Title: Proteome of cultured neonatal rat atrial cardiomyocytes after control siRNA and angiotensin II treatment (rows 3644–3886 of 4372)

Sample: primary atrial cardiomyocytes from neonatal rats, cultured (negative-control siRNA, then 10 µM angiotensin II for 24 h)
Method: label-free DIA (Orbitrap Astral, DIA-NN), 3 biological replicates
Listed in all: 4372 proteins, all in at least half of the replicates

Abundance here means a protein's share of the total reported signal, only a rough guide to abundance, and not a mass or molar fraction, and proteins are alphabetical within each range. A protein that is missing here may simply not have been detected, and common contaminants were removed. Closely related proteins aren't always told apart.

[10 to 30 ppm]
Symbol,Protein
2510039O18Rikl,KIAA2013 homolog
Acbd5,Acyl-CoA-binding domain-containing protein 5
Ada,Adenosine deaminase
Adss1,Adenylosuccinate synthetase isozyme 1
Akap5,A-kinase anchor protein 5
Alg10b,"Dol-P-Glc:Glc(2)Man(9)GlcNAc(2)-PP-Dol alpha-1,2-glucosyltransferase"
Antkmt,Adenine nucleotide translocase lysine methyltransferase
Arfgef1,Brefeldin A-inhibited guanine nucleotide-exchange protein 1
Arhgap24,Rho GTPase-activating protein 24
Arid1b,AT-rich interaction domain 1B
Arl10,ADP-ribosylation factor like GTPase 10
Arl6,ADP-ribosylation factor-like protein 6
Asmtl,Acetylserotonin O-methyltransferase-like
Atf2,Cyclic AMP-dependent transcription factor ATF-2
Atp2b4,Plasma membrane calcium-transporting ATPase 4
Atp7a,Copper-transporting ATPase 1
Atrn,Attractin
Atxn10,Ataxin-10
Aup1,Lipid droplet-regulating VLDL assembly factor AUP1
B4galt7,"Beta-1,4-galactosyltransferase"
Bag5,BAG family molecular chaperone regulator 5
Bcat1,"Branched-chain-amino-acid aminotransferase, cytosolic"
C1h15orf40,Similar to human chromosome 15 open reading frame 40
Cadm1,Cell adhesion molecule 1
Capn1,Calpain-1 catalytic subunit
Carm1,Histone-arginine methyltransferase CARM1
Cd1d,Antigen-presenting glycoprotein CD1d
Cdc23,Cell division cycle 23
Cdc40,Cdc40 protein
Cdc42ep4,CDC42 effector protein 4
Cdk2ap1,Cyclin-dependent kinase 2 associated protein 1
Cdkn2aipnl,CDKN2AIP N-terminal-like protein
Cenpc,Centromere protein C
Cgn,Cingulin
Chmp2a,Charged multivesicular body protein 2A
Cic,Capicua transcriptional repressor
Ciz1,CDKN1A interacting zinc finger protein 1
Clcc1,Chloride channel CLIC-like protein 1
Cog6,Conserved oligomeric Golgi complex subunit 6
Cog7,Conserved oligomeric Golgi complex subunit 7
Coro1a,Coronin-1A
Cpne1,Copine-1
Cryzl2,Crystallin zeta like 2
Csf1,Macrophage colony-stimulating factor 1
Cul4a,Cullin 4A
Dda1,DET1- and DDB1-associated protein 1
Ddx41,RNA helicase
Ddx47,RNA helicase
Denr,Density-regulated protein
Dhx29,ATP-dependent RNA helicase DHX29
Dhx58,RNA helicase
Dlg5,Discs large MAGUK scaffold protein 5
Dnajc2,DnaJ homolog subfamily C member 2
Dynlt1,Dynein light chain Tctex-type 1
Ece1,Endothelin-converting enzyme 1
Ecm1,Extracellular matrix protein 1
Eif1b,Eukaryotic translation initiation factor 1B
Eif2b4,Translation initiation factor eIF2B subunit delta
Eif4e2,Cholinergic receptor nicotinic gamma subunit
Eloa,Elongin-A
Ergic2,Endoplasmic reticulum-Golgi intermediate compartment protein
Exosc3,Ribosomal RNA-processing protein 40
Exosc6,Exosome component 6
Exosc7,Ribosomal RNA-processing protein 42
Faf1,FAS-associated factor 1
Fam171a2,"Family with sequence similarity 171, member A2"
Fhod3,Formin homology 2 domain containing 3
Foxk1,Forkhead box K1
Galnt1,Polypeptide N-acetylgalactosaminyltransferase 1
Gatd1,Glutamine amidotransferase-like class 1 domain-containing protein 1
Gbp5,Guanylate binding protein 5
Get4,Guided entry of tail-anchored proteins factor 4
Gstm5,Glutathione S-transferase Mu 5
Gtf3c4,General transcription factor IIIC subunit 4
Gtpbp3,"5-taurinomethyluridine-[tRNA] synthase subunit GTPB3, mitochondrial"
H6pd,Hexose-6-phosphate dehydrogenase (glucose 1-dehydrogenase)
Homer2,Homer protein homolog 2
Ifit2,Interferon-induced protein with tetratricopeptide repeats 2
Immp2l,Inner mitochondrial membrane peptidase subunit 2
Impdh1,Inosine-5'-monophosphate dehydrogenase 1
Inf2,Inverted formin 2
Ints14,Integrator complex subunit 14
Isoc1,Isochorismatase domain-containing protein 1
Isy1,Pre-mRNA-splicing factor ISY1 homolog
Itpr1,"Inositol 1,4,5-trisphosphate-gated calcium channel ITPR1"
Itsn1,Intersectin-1
Kalrn,Kalirin
Klc4,Kinesin light chain 4
Lama2,Laminin subunit alpha 2
Lims2,LIM and senescent cell antigen-like-containing domain protein
Lipt1,Lipoyltransferase 1
Llgl2,LLGL scribble cell polarity complex component 2
Lrch4,Leucine rich repeats and calponin homology domain containing 4
Lrrn4,Leucine rich repeat neuronal 4
Ltbp3,Latent transforming growth factor beta binding protein 3
Maco1,Macoilin
Man2b2,Alpha-mannosidase
Map2k4,mitogen-activated protein kinase kinase
Mapk3,Mitogen-activated protein kinase 3
Mcm6,DNA replication licensing factor MCM6
Mdc1,Mediator of DNA damage checkpoint protein 1
Med8,Mediator of RNA polymerase II transcription subunit 8
Mef2d,Myocyte-specific enhancer factor 2D
Memo1,Protein MEMO1
Mgll,Monoglyceride lipase
Mgme1,Mitochondrial genome maintenance exonuclease 1
Mideas,Mitotic deacetylase associated SANT domain protein
Mospd1,Motile sperm domain-containing protein 1
Mto1,"Protein MTO1 homolog, mitochondrial"
Mtus2,Microtubule associated scaffold protein 2
Myl1,"Myosin light chain 1/3, skeletal muscle isoform"
Mylk,"Myosin light chain kinase, smooth muscle"
Naa38,"N(alpha)-acetyltransferase 38, NatC auxiliary subunit"
Nbn,Nibrin
Ncbp1,Nuclear cap-binding protein subunit 1
Ndrg1,Protein NDRG1
Nelfa,Negative elongation factor complex member A
Nemf,Nuclear export mediator factor
Nkap,NF-kappa-B-activating protein
Noa1,Nitric oxide associated 1
Nol8,Nucleolar protein 8
Nop16,Nucleolar protein 16
Npc1,NPC intracellular cholesterol transporter 1
Npepl1,Aminopeptidase-like 1
Nrbp1,Nuclear receptor binding protein 1
Nsd3,Nuclear receptor binding SET domain protein 3
Nt5m,"5',3'-nucleotidase, mitochondrial"
Oasl,2'-5'-oligoadenylate synthase-like protein 1
Ostm1,Osteoclastogenesis associated transmembrane protein 1
P4htm,"Prolyl 4-hydroxylase, transmembrane"
Pard3,Partitioning defective 3 homolog
Parp9,"Poly (ADP-ribose) polymerase family, member 9"
Pcyt2,Ethanolamine-phosphate cytidylyltransferase
Pdzd11,PDZ domain containing 11
Phax,Phosphorylated adapter RNA export protein
Phrf1,PHD and RING finger domain-containing protein 1
Pigo,GPI ethanolamine phosphate transferase 3
Plaa,Phospholipase A-2-activating protein
Polr1f,DNA-directed RNA polymerase subunit
Polr1g,RNA polymerase I subunit G
Ppp1r13l,"Protein phosphatase 1, regulatory subunit 13 like"
Ppp2r5c,Serine/threonine-protein phosphatase 2A 56 kDa regulatory subunit
Prcp,Prolylcarboxypeptidase
Prdm2,PR domain zinc finger protein 2
Prelp,Prolargin
Prkaa1,5'-AMP-activated protein kinase catalytic subunit alpha-1
Prkag1,5'-AMP-activated protein kinase subunit gamma-1
Prph,Peripherin
Ptpn13,Tyrosine-protein phosphatase non-receptor type 13
Ptprg,protein-tyrosine-phosphatase
Pvalb,Parvalbumin alpha
Rab20,"RAB20, member RAS oncogene family"
Rab3gap1,Rab3 GTPase-activating protein catalytic subunit
Rabl3,"RAB, member of RAS oncogene family-like 3"
Rap2c,Ras-related protein Rap-2
Rbm19,RNA binding motif protein 19
Rbm28,RNA binding motif protein 28
Rcc1l,RCC1 like
Rcor1,REST corepressor 1
Retreg1,Reticulophagy regulator 1
Rfc4,Replication factor C subunit 4
Rftn1,Raftlin lipid raft linker 1
Rhob,Rho-related GTP-binding protein RhoB
Rictor,"RPTOR independent companion of MTOR, complex 2"
Rig1,RNA helicase
Riox1,Ribosomal oxygenase 1
Rnf114,E3 ubiquitin-protein ligase RNF114
Rpia,ribose-5-phosphate isomerase
Rpp30,Ribonuclease P/MRP subunit p30
Rsl24d1,Probable ribosome biogenesis protein RLP24
Rtf1,"Rtf1, Paf1/RNA polymerase II complex component, homolog (S. cerevisiae)"
Samd1,Sterile alpha motif domain containing 1
Samd4b,Sterile alpha motif domain containing 4B
Sdr39u1,"Short chain dehydrogenase/reductase family 39U, member 1"
Sec24b,"SEC24 homolog B, COPII coat complex component"
Selenon,Selenoprotein N
Serac1,Protein SERAC1
Setd1a,"SET domain containing 1A, histone lysine methyltransferase"
Setd2,[histone H3]-lysine(36) N-trimethyltransferase
Sgf29,SAGA-associated factor 29
Sh3bgrl3,SH3 domain-binding glutamic acid-rich-like protein 3
Sh3bp4,SH3 domain-binding protein 4
Sike1,Suppressor of IKBKE 1
Sin3a,SIN3 transcription regulator family member A
Slc12a9,Solute carrier family 12 member 9
Slc1a5,Neutral amino acid transporter B(0)
Slc25a42,Mitochondrial coenzyme A transporter SLC25A42
Slc25a46,Mitochondrial outer membrane protein SLC25A46
Slc30a6,Solute carrier family 30 member 6
Slc35b1,Solute carrier family 35 member B1
Slc35e1,Solute carrier family 35 member E1
Slc38a1,Sodium-coupled neutral amino acid symporter 1
Slc4a4,Electrogenic sodium bicarbonate cotransporter 1
Slu7,Pre-mRNA-splicing factor SLU7
Smarca2,"SWI/SNF related, matrix associated, actin dependent regulator of chromatin, subfamily a, member 2"
Spag9,Sperm associated antigen 9
Specc1l,Cytospin-A
Spry4,Sprouty RTK signaling antagonist 4
Srcap,Snf2-related CREBBP activator protein
Srp19,Signal recognition particle 19 kDa protein
Stx18,Syntaxin-18
Sugp2,SURP and G patch domain containing 2
Taf4,TATA-box binding protein associated factor 4
Tbl1xr1,TBL1X/Y related 1
Tdrkh,Tudor and KH domain containing
Tecrl,"Trans-2,3-enoyl-CoA reductase-like"
Tex264,Testis expressed 264
Tfcp2,Transcription factor CP2
Thumpd1,THUMP domain containing 1
Timmdc1,"Complex I assembly factor TIMMDC1, mitochondrial"
Tmem115,Transmembrane protein 115
Tmem119,Transmembrane protein 119
Tmem120a,Transmembrane protein 120A
Tmem143,Transmembrane protein 143
Tmem147,BOS complex subunit TMEM147
Tmem245,Transmembrane protein 245
Tmem87a,Transmembrane protein 87A
Tnrc6b,Trinucleotide repeat containing adaptor 6B
Tor1b,Torsin
Trim32,RING-type E3 ubiquitin transferase
Trim33,Tripartite motif-containing 33
Trim54,Tripartite motif-containing protein 54
Trip6,Thyroid hormone receptor interactor 6
Tsen34,tRNA-splicing endonuclease subunit Sen34
Ttc7b,Tetratricopeptide repeat domain 7B
Uba3,NEDD8-activating enzyme E1 catalytic subunit
Ubl4a,Ubiquitin-like protein 4A
Ubqln2,Ubiquilin 2
Ufc1,Ubiquitin-fold modifier-conjugating enzyme 1
Usp28,Ubiquitin carboxyl-terminal hydrolase 28
Usp9x,ubiquitinyl hydrolase 1
Utp3,Something about silencing protein 10
Vps25,Vacuolar protein-sorting-associated protein 25
Washc1,WASH complex subunit 1
Zbtb7a,Zinc finger and BTB domain-containing protein 7A
Zdhhc13,Palmitoyltransferase
Zeb2,Zinc finger E-box binding homeobox 2
Zfp318,Zinc finger protein 318
Zfp385a,Zinc finger protein 385A
Zfp512b,Zinc finger protein 512B
Zfp687,Zinc finger protein 687
Zmym2,Zinc finger MYM-type containing 2
Zmynd11,"Zinc finger, MYND-type containing 11"